XP_001929053.1 – putative acyl-coenzyme A thioesterase 6, Sus scrofa

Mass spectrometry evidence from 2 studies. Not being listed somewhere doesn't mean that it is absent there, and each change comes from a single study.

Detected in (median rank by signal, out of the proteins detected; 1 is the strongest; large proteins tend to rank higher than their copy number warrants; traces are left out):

skeletal muscle (thigh)  #710 of 1700 (1 study)
skeletal muscle (upper arm)  #750 of 1600 (1 study)
muscle satellite cells  #1300 of 2700 (1 study)